Title: Stag2 Cohesin subunit SA-2 in Mus musculus

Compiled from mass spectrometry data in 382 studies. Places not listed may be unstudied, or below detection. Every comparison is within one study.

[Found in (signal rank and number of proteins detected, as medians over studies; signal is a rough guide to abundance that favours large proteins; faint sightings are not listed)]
lymph node T cells  rank 640 of 7000 (1 study)
ML-1 cells  rank 660 of 7000 (1 study)
MH22a cells  rank 680 of 6300 (1 study)
Th2 cells  rank 730 of 7200 (2 studies, 240 to 1200)
forebrain  rank 760 of 7600 (1 study)
MIN6 cells  rank 880 of 8300 (1 study)
LLC cells  rank 730 of 5500 (1 study)
spleen B cells  rank 840 of 5900 (2 studies, 770 to 900)
neocortex  rank 830 of 5100 (1 study)
activated splenocytes  rank 830 of 5000 (1 study)
bone marrow pro/pre-B cells  rank 760 of 4200 (1 study)
B cells  rank 940 of 6000 (3 studies, 470 to 1200)
granulosa cells  rank 720 of 3200 (1 study)
N9 microglia  rank 1000 of 6300 (1 study)
bone marrow neutrophils  rank 830 of 4000 (3 studies, 660 to 1400)
T cells  rank 1000 of 6100 (3 studies, 380 to 1700)
blood progenitor cells  rank 1200 of 8300 (1 study)
spinal cord neural stem cells  rank 990 of 5400 (1 study)
B16 cells  rank 1000 of 5600 (1 study)
CD4+ T cells  rank 1100 of 6600 (8 studies, middle half 810 to 1700)
embryo head  rank 1200 of 7400 (1 study)
blood basophils  rank 850 of 3700 (1 study)
bone marrow monocytes  rank 920 of 4100 (1 study)
subcutaneous adipose tissue  rank 1300 of 8700 (1 study)
T-cell blasts  rank 930 of 4100 (1 study)
AML cells  rank 1100 of 5600 (1 study)
leukemia stem cells  rank 1200 of 6100 (2 studies, 930 to 1400)
visceral adipose tissue  rank 1400 of 8700 (1 study)
B16-F10 cells  rank 1300 of 7400 (1 study)
activated B cells  rank 1400 of 7800 (2 studies, 1100 to 1700)
somites  rank 1300 of 7500 (1 study)
spinal cord macrophages  rank 1400 of 8400 (1 study)
bone marrow inflammatory monocytes  rank 1300 of 6700 (1 study)
anterior presomitic mesoderm  rank 1400 of 7500 (1 study)
Ba/F3 cells  rank 1100 of 4900 (3 studies, 910 to 1500)
preMegE bone marrow progenitors  rank 1100 of 4200 (1 study)
CD8+ T cells  rank 1400 of 6700 (12 studies, middle half 1000 to 2200)
glomeruli  rank 1700 of 9700 (1 study)
posterior presomitic mesoderm  rank 1500 of 7400 (1 study)
NSC-34 cells  rank 1400 of 6300 (1 study)
γδT17 cells  rank 1400 of 6100 (1 study)
retinal progenitor cells  rank 1200 of 4700 (1 study)
thymus  rank 1600 of 7900 (2 studies)
embryo  rank 1400 of 5700 (1 study)
peritoneal mast cells  rank 1300 of 4700 (1 study)
synovial fluid cells  rank 1000 of 3100 (1 study)
muscle stem cells  rank 1400 of 5900 (2 studies)
liver sinusoidal endothelial cells  rank 1500 of 6500 (1 study)
neural retina  rank 1500 of 6200 (2 studies, 1300 to 1700)
preosteoclasts  rank 1400 of 5600 (1 study)
immortalized macrophages  rank 1300 of 4900 (1 study)
skin fibroblasts  rank 1400 of 5400 (1 study)
kidney medullary cells  rank 1300 of 4200 (1 study)
microglia  rank 1500 of 6000 (9 studies, middle half 1300 to 1800)
lung neutrophils  rank 1300 of 4000 (2 studies, 1100 to 1400)
head  rank 1500 of 5800 (1 study)
preCFU-E bone marrow progenitors  rank 1400 of 4400 (1 study)
spinal cord stem cell cultures  rank 1400 of 4900 (1 study)
lineage-negative bone marrow cells  rank 1300 of 4000 (1 study)
naive CD4+ T cells  rank 1200 of 3500 (4 studies, 820 to 1300)
Th17 cells  rank 1400 of 4600 (2 studies, 1200 to 1600)
spleen  rank 1800 of 7000 (10 studies, middle half 1600 to 2100)
bone marrow-derived dendritic cells  rank 1200 of 3200 (1 study)
spleen T cells  rank 1300 of 3300 (1 study)
naive CD8+ T cells  rank 1500 of 4700 (2 studies, 800 to 2200)
bone marrow  rank 1700 of 6200 (3 studies, 1600 to 1800)
inhibitory forebrain neurons  rank 1300 of 3800 (1 study)
RAW264.7 cells  rank 1600 of 5300 (3 studies, 720 to 3300)
type II pneumocytes  rank 900 of 1600 (1 study)
cortical thymic epithelial cells  rank 1200 of 2900 (1 study)
cytotoxic T cells  rank 1800 of 6600 (5 studies, 1600 to 2200)
cortical astrocytes  rank 1800 of 6500 (1 study)
gastric epithelial cells  rank 1500 of 4400 (1 study)
liver endothelial cells  rank 1500 of 4100 (1 study)
pre-B cells  rank 1300 of 3000 (2 studies, 1000 to 1500)
fibroblasts  rank 1900 of 6400 (2 studies, 1200 to 2600)
marginal zone B cells  rank 1700 of 4900 (1 study)
splenic marginal zone B cells  rank 1700 of 4900 (1 study)
blood myeloid cells  rank 1900 of 6000 (1 study)
lung tumor  rank 1700 of 5000 (2 studies, 790 to 2600)
activated CD4+ T cells  rank 1700 of 4600 (2 studies, 1600 to 1700)
brown adipose tissue  rank 2000 of 6300 (2 studies, 1800 to 2300)
neural progenitor cells  rank 1200 of 2400 (3 studies, 720 to 1500)
glomerular endothelial cells  rank 1600 of 4000 (1 study)
MutuDC cells  rank 2100 of 6400 (1 study)
retina  rank 1700 of 4500 (9 studies, middle half 1000 to 2500)
muscle satellite cells  rank 1300 of 2700 (1 study)
induced regulatory T cells  rank 1600 of 3800 (1 study)
colon epithelial cells  rank 2000 of 5800 (4 studies, 2000 to 2300)
natural killer cells  rank 1800 of 4600 (2 studies, 1200 to 2300)
gastruloids  rank 1900 of 5000 (1 study)
iKras PDAC cells  rank 1900 of 5100 (1 study)
cortical neurons (Mus musculus with West Nile virus)  rank 1800 of 4800 (1 study)
lung fibroblasts  rank 2200 of 7100 (1 study)
hematopoietic progenitor cells  rank 2200 of 6600 (1 study)
forebrain excitatory neurons  rank 1800 of 4700 (1 study)
Neuro-2a cells  rank 2300 of 7200 (2 studies, 2000 to 2500)
lens  rank 1500 of 3200 (1 study)
MEF cells  rank 1900 of 5100 (1 study)
LM3 cells  rank 2100 of 5800 (1 study)
mIMCD-3 cells  rank 2000 of 5100 (2 studies, 1900 to 2000)
KP-1 cells  rank 1700 of 3600 (1 study)
GT1-7 cells  rank 1800 of 4200 (1 study)
back skin  rank 1700 of 3600 (1 study)
ileum  rank 2200 of 6100 (1 study)
neural stem cells  rank 1800 of 4000 (3 studies, 1200 to 3500)
alveolar type 2 cells  rank 1800 of 3700 (1 study)
colon epithelium (Mus musculus with Citrobacter rodentium)  rank 2300 of 6300 (1 study)
spermatogonia  rank 2500 of 7300 (1 study)
bEnd.3 cells  rank 2200 of 5600 (1 study)
forepaw  rank 1700 of 3500 (1 study)
KPK cells  rank 1800 of 3700 (1 study)
CLU177 cells  rank 1900 of 4100 (1 study)
blastocyst  rank 1900 of 4200 (3 studies, 1400 to 3800)
E0771 cells  rank 2300 of 6000 (1 study)
circle of Willis  rank 1900 of 4000 (1 study)
BV-2 cells  rank 2400 of 6200 (3 studies, 1500 to 3900)
kidney glomerulus  rank 2900 of 8800 (1 study)
lung  rank 2400 of 6300 (13 studies, middle half 2000 to 2600)
IMG microglial cells  rank 2700 of 7700 (2 studies, 2600 to 2800)
Hoxb8 progenitor cells  rank 2100 of 4800 (1 study)
embryonic fibroblasts  rank 2500 of 6400 (19 studies, middle half 1700 to 2800)
lung adenocarcinoma cells  rank 2300 of 5500 (1 study)
peritoneal exudate cells  rank 2100 of 4700 (1 study)
C2C12 cells  rank 2400 of 6100 (2 studies, 2200 to 2700)
J774A.1 cells  rank 2400 of 5900 (1 study)
bone marrow-derived macrophages  rank 2500 of 6200 (8 studies, middle half 1700 to 3100)
ovary  rank 2700 of 6900 (2 studies, 1800 to 3500)
colon (Mus musculus with Citrobacter rodentium)  rank 2200 of 4700 (1 study)
pancreatic epithelial cells  rank 2300 of 5400 (1 study)
proximal colon  rank 2500 of 5900 (1 study)
cardiac outflow tract  rank 2500 of 6200 (1 study)
podocytes  rank 2400 of 5500 (2 studies, 2100 to 2700)
spermatocytes  rank 2700 of 7000 (1 study)
mesangial cells  rank 1900 of 3500 (1 study)
distal colon  rank 2500 of 6000 (1 study)
NIH-3T3 cells  rank 2500 of 5700 (5 studies, 2100 to 3500)
heart infarct border zone  rank 1800 of 2900 (1 study)
AML12 cells  rank 2200 of 4100 (3 studies, 2000 to 2500)
morula  rank 2300 of 4300 (2 studies, 1200 to 3300)
cortical cultures  rank 2200 of 4200 (1 study)
colon  rank 3100 of 8200 (4 studies, 2200 to 4300)
Hoxb8-derived neutrophils  rank 2200 of 3900 (1 study)
primary myoblasts  rank 2500 of 5000 (2 studies, 1800 to 3100)
intestinal organoids  rank 2500 of 5300 (2 studies, 2400 to 2700)
pluripotent stem cells  rank 2900 of 7000 (1 study)
brain endothelial cells  rank 2500 of 4900 (4 studies, 2000 to 3900)
liver  rank 2800 of 6300 (26 studies, middle half 2200 to 3400)
immortalized bone marrow-derived macrophages  rank 2500 of 5100 (3 studies, 1700 to 2900)
glomerulus  rank 2300 of 4200 (3 studies, 1900 to 4200)
cortical cultures (Mus musculus with Human alphaherpesvirus 1)  rank 2300 of 4100 (1 study)
BMA3.1A7 cells  rank 2600 of 5500 (1 study)
pancreatic cancer cells  rank 3000 of 7100 (1 study)
kidney  rank 2900 of 6700 (10 studies, middle half 2700 to 3700)
small cell lung cancer cells  rank 2700 of 5700 (1 study)
hepatoma cells  rank 3400 of 8600 (1 study)
macrophages  rank 2700 of 5500 (2 studies, 1600 to 3800)
cerebellum  rank 2900 of 6300 (6 studies, 2000 to 3200)
calvaria  rank 2500 of 4600 (1 study)
cancer-associated fibroblasts  rank 2700 of 5500 (1 study)
thoracic aorta  rank 3300 of 7900 (1 study)
skeletal muscle  rank 3200 of 7500 (2 studies, 2800 to 3600)
astrocytes  rank 3100 of 6800 (2 studies, 2500 to 3600)
embryonic stem cells  rank 2700 of 5000 (19 studies, middle half 2300 to 3000)
small intestine  rank 2900 of 6000 (2 studies, 2800 to 3100)
Pfa1 cells  rank 2400 of 4100 (1 study)
diaphragm  rank 3000 of 6100 (1 study)
hepatocytes  rank 3300 of 7100 (2 studies, 3100 to 3400)
forearm bone  rank 3100 of 6400 (1 study)
thalamus  rank 3700 of 8800 (1 study)
cortical neurons  rank 3000 of 5800 (4 studies, 1700 to 4300)
Y1 cells  rank 2300 of 3400 (1 study)
adipose tissue  rank 3200 of 6500 (1 study)
pancreatic islets  rank 3400 of 7200 (4 studies, 2900 to 4200)
tenocytes  rank 3200 of 6200 (1 study)
femur  rank 3300 of 6200 (1 study)
stomach  rank 3600 of 7700 (3 studies, 2700 to 4600)
osteoclasts  rank 2500 of 3500 (1 study)
heart  rank 3100 of 5700 (4 studies, 2600 to 3200)
pelvis  rank 3300 of 6100 (1 study)
pancreas  rank 3600 of 7400 (2 studies, 3300 to 3900)
cultured microglia  rank 3600 of 7000 (1 study)
heart left ventricle  rank 3000 of 5100 (2 studies, 2700 to 3400)
dentate gyrus granule cell layer  rank 2600 of 3700 (1 study)
mast cells  rank 3500 of 6600 (1 study)
Hoxb8-derived macrophages  rank 3100 of 5100 (2 studies, 2800 to 3400)
intestinal epithelial cells  rank 3700 of 7300 (1 study)
hypothalamus  rank 3500 of 6300 (1 study)
striatum  rank 3700 of 7200 (4 studies, 2100 to 5100)
Hepa 1-6 cells  rank 3900 of 7800 (1 study)
paw skin  rank 3700 of 6900 (2 studies, 2900 to 4400)
pericytes  rank 3100 of 5000 (1 study)
brain  rank 3800 of 7600 (8 studies, middle half 3300 to 4200)
testis  rank 3800 of 7200 (1 study)
large intestine  rank 3800 of 7300 (1 study)
cortical GFP-negative cells  rank 3100 of 4700 (1 study)
sciatic nerve  rank 3700 of 6700 (4 studies, 1300 to 4400)
midbrain  rank 3400 of 5100 (1 study)
aorta  rank 3300 of 4800 (1 study)
primary neurons  rank 4600 of 9200 (1 study)
cortex  rank 4000 of 6700 (1 study)
hippocampal neurons  rank 4400 of 8000 (1 study)
prefrontal cortex  rank 3900 of 6200 (1 study)
intestine  rank 4400 of 7800 (2 studies, 3900 to 4800)
embryonic cerebral cortex  rank 3900 of 6200 (2 studies, 3600 to 4300)
peritoneal macrophages  rank 4100 of 6800 (1 study)
dorsal root ganglion  rank 4700 of 8800 (2 studies, 4500 to 5000)
kidney tubules  rank 3900 of 6100 (2 studies, 3700 to 4200)
hippocampus  rank 4200 of 6800 (3 studies, 4100 to 4500)
splenic red pulp macrophages  rank 4100 of 6400 (1 study)
subcutaneous white adipose tissue  rank 4100 of 6100 (1 study)
cerebral cortex  rank 4400 of 6800 (3 studies, 1700 to 4400)
gonadal white adipocytes  rank 4800 of 7600 (1 study)
spinal cord  rank 4700 of 6900 (1 study)

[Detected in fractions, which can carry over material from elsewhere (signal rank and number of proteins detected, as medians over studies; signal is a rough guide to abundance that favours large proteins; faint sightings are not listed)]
embryonic fibroblasts, chromatin gradient fraction 2  rank 52 of 1900 (1 study)
embryonic fibroblasts, chromatin gradient fraction 3  rank 74 of 990 (1 study)
liver, pericentric heterochromatin  rank 220 of 2100 (1 study)
embryonic fibroblasts, chromatin gradient fraction 4  rank 290 of 1900 (1 study)
forebrain excitatory neurons, nucleus  rank 320 of 2100 (1 study)
C2C12 cells, nucleus  rank 540 of 5800 (1 study)
liver, nucleus  rank 390 of 2800 (1 study)
brain, pericentric heterochromatin  rank 430 of 2800 (1 study)
brain, nucleus  rank 520 of 3100 (1 study)
early differentiated embryonic stem cells, chromatin  rank 650 of 4200 (1 study)
embryonic stem cells, nuclear extract  rank 780 of 3800 (1 study)
J774 macrophages, light membranes  rank 720 of 3100 (1 study)
embryonic stem cells, chromatin  rank 820 of 3900 (4 studies, 660 to 1200)
SCLC cells, extracellular vesicles  rank 650 of 2300 (1 study)
epiblast stem cells, chromatin  rank 880 of 4000 (1 study)
pluripotent stem cells, chromatin  rank 1100 of 5600 (1 study)
retina outer nuclear layer, outer nuclear layer  rank 840 of 3200 (1 study)
embryonic stem cells, nucleus  rank 1400 of 6700 (1 study)
bone marrow, cytoplasm  rank 2100 of 7300 (1 study)
bone marrow, membranes  rank 2400 of 8500 (1 study)

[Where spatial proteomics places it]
nucleus, including nuclear pore complex  cortical neurons
nuclear chromatin  E14TG2a cells
chromatin  E14TG2a cells

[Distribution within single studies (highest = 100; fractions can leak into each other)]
microglia 100, cultured microglia 13, BV-2 cells 12
cerebellum 100, hippocampus 55, cerebral cortex 41
bone marrow 100, spleen 69, small intestine 68, lung 59, down to liver 21
fractions of neural stem cells: nucleus 100, whole 21, cytosol 8
cerebellum 100, olfactory bulb 66, hippocampus 52, septum 50, down to tectum 49

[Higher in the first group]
8-cell embryo vs 4-cell embryo [mouse oocytes and preimplantation embryos]: 3x (n=3)
blastocyst vs full-grown oocyte [blastocysts from C57BL/6J female x PWK/PhJ male mice, cultured in vitro from 8-cell embryos vs full-grown oocytes of C57BL/6J female mice]: quantified only in Blastocyst (n=2)
CYLD-deficient vs wild-type, day 4 of reprogramming [mouse embryonic fibroblasts and early iPSC colonies during reprogramming with Yamanaka factors]: 1.6x (n=3)
48 h of epiblast-like cell induction vs untreated [mouse embryonic stem cells (E14TG2a) differentiated towards epiblast-like cells]: 2x (n=4)
72 h of epiblast-like cell induction vs untreated [mouse embryonic stem cells (E14TG2a) differentiated towards epiblast-like cells]: 1.9x (n=4)
epiblast-like cells (48 h differentiation) vs naive embryonic stem cells, both wild type [epiblast-like cells differentiated for 48 h from mouse J1 embryonic stem cells vs naive mouse J1 embryonic stem cells cultured in 2i/LIF]: 6.3x (n=3)
48 h vs 0 h [mouse embryonic stem cell-derived gastruloids]: 1.6x (n=3)
Jing Guan Fang extract plus LPS vs LPS alone [mouse RAW 264.7 macrophage cells]: 2.5x (n=3)

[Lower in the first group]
LPS + IL-4 stimulation vs naive [primary B cells from mouse lymph nodes, activated in culture]: 1.7x (n=3)
activated vs naive [primary B cells from mouse lymph nodes]: 2.5x (n=3)
LPS and IL-4 (24 h) vs naive [CD19+ B cells sorted from lymph nodes of adult C57BL/6 mice]: 1.6x (n=3)
anti-CD40 (40 h) vs naive [B cells purified from lymph nodes of adult C57BL/6 mice]: 1.6x (n=3)
anti-CD40 + IL-4 (40 h) vs naive [B cells purified from lymph nodes of adult C57BL/6 mice]: 1.7x (n=3)
anti-IgM (40 h) vs naive [B cells purified from lymph nodes of adult C57BL/6 mice]: 1.7x (n=3)
anti-IgM + anti-CD40 (40 h) vs naive [B cells purified from lymph nodes of adult C57BL/6 mice]: 1.8x (n=3); this study has 2 more such comparisons
Compound 27 Elovl1 inhibitor (7 days) vs vehicle [membrane fraction of bone marrow cells from INR leukemic mice co-cultured with bone marrow endothelial cells]: 1.7x (n=3)
4 weeks vs 1 week of age [kidney of C57BL/6J mice]: 1.7x (n=10)
hepatocyte Tsc1 knockout with RagA GTP vs wild type [livers of adult female mice after 24 h fasting]: 1.5x (n=4)
IL-4 vs untreated [cultured primary mouse mast cells]: 1.7x (n=4)
IgE and IL-4 vs untreated [cultured primary mouse mast cells]: 2.3x (n=4)
IL-4 and IL-33 vs untreated [cultured primary mouse mast cells]: 1.8x (n=4)
IgE, IL-4 and IL-33 vs untreated [cultured primary mouse mast cells]: 1.9x (n=4)
P0 vs E17 [neocortex lysate of CD-1 mice]: 2.5x (n=3)
beta-cell Vps41 knockout vs floxed control [pancreatic islets of female mice]: 1.9x (n=3)
LPS (24 h) vs untreated [mouse RAW 264.7 macrophage cells]: 3.7x (n=3)
zygotene vs leptotene spermatocytes [sorted male germ cells from mouse testis]: 7.5x (n=3)

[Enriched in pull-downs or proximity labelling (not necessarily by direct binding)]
EdU pulse vs DMSO control, harvested immediately [streptavidin pull-downs of EdU-labelled DNA-bound proteins from murine polyomavirus-infected C57 mouse embryonic fibroblasts]: 28x (n=5)
EdU pulse-chase (2 h) vs DMSO control with 2 h chase [streptavidin pull-downs of EdU-labelled DNA-bound proteins from murine polyomavirus-infected C57 mouse embryonic fibroblasts]: 8.5x (n=5)
Flag-SUZ12-L pull-down vs untagged Suz12 knockout [anti-FLAG pull-downs from nuclear extracts of mouse embryonic stem cells]: quantified only in SUZ12-L rescue (n=3)
BMAL1 pull-down vs IgG control, ZT7 [chromatin immunoprecipitates from formaldehyde-crosslinked liver of C57BL/6N mice]: quantified only in BMAL1 ZT7 (n=4)
CLOCK pull-down vs IgG control, ZT7 [chromatin immunoprecipitates from formaldehyde-crosslinked liver of C57BL/6N mice]: quantified only in CLOCK ZT7 (n=4)
Foxl2 ChIP-SICAP vs no-antibody control [ovaries of adult mice, chromatin pull-downs]: quantified only in Foxl2 ChIP (n=2)
wild-type Cplx4 peptide pull-down vs SNARE-binding-deficient mutant Cplx4 peptide pull-down [Cplx4 peptide affinity purifications from detergent extracts of adult mouse retina]: quantified only in Cplx4 wild type (n=6, technical repeats)

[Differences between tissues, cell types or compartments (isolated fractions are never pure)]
isolated brain endothelial cells vs full brain tissue [Mus musculus]: 8.1x higher (n=4)
cerebellum vs frontal cortex [Mus musculus]: 2x higher (n=8)
kidney vs liver, ZT4 [Mus musculus nuclear extract]: 1.8x lower (n=3)
kidney vs liver, ZT7 [Mus musculus nuclear extract]: 1.6x lower (n=3)
liver vs brain [Mus musculus]: 1.6x higher (n=2)
lung vs liver, ZT7 [Mus musculus nuclear extract]: 1.5x lower (n=3)
nucleus vs whole cell input [mouse neural stem cells]: 4.7x higher (n=4)
nucleus vs cytosol [mouse neural stem cells]: 13x higher (n=4)
sorted mast cells vs total peritoneal exudate cells [Mus musculus]: 1.7x higher (n=6)
podocytes vs endothelial cells [Mus musculus]: 1.8x lower (n=5)
outer nuclear layer vs photoreceptor segments, in control mice [Mus musculus]: 26x higher (n=6)
TIS vs parental cell lysate [Mus musculus T-cell blasts]: 9.3x lower (n=3)
exosomes vs parental cell lysate [Mus musculus T-cell blasts]: 2.9x lower (n=3)
exosomes vs parental cell lysate [Mus musculus T-cell blasts]: 3.6x lower (n=3)
CD8+ vs CD4+ T-cell blast lysate [Mus musculus T-cell blasts]: 1.8x lower (n=3)

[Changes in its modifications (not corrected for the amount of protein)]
S1058 phosphorylation (O35638): Ybx1 shRNA knockdown vs non-targeting shRNA [mouse Ba/F3 pro-B cells expressing JAK2 V617F]: 1.5x higher (n=4)
S1061 phosphorylation (O35638): MEK inhibitor vs DMSO [mouse Ba/F3 pro-B cells expressing JAK2 V617F]: quantified only in MEK inhibitor (n=4)
S1061 phosphorylation (O35638): Ybx1 shRNA knockdown vs non-targeting shRNA [mouse Ba/F3 pro-B cells expressing JAK2 V617F]: 1.5x higher (n=4)
S1061 phosphorylation (O35638): etoposide (0.5 µM, 4 h) vs untreated [mouse embryonic stem cells grown in SILAC medium]: 1.6x higher (n=2)
S1064 phosphorylation (O35638): MEK inhibitor vs DMSO [mouse Ba/F3 pro-B cells expressing JAK2 V617F]: quantified only in MEK inhibitor (n=4)
S1064 phosphorylation (O35638): etoposide (0.5 µM, 4 h) vs untreated [mouse embryonic stem cells grown in SILAC medium]: 1.7x higher (n=2)